Long-chain specific acyl-CoA dehydrogenase mitochondrial (Acadl) in Mesocricetus auratus [A0A1U7QEH5]

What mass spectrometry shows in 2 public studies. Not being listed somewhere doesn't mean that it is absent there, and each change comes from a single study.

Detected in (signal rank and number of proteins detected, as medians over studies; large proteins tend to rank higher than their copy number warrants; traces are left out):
  BHK-21 cells; #320 of 7000 (1 study)
  inferior colliculus; #330 of 5000 (1 study)

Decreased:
  4 °C cold exposure vs 37 °C, in hamster BHK-21 fibroblast cells: 1.5x (n=4)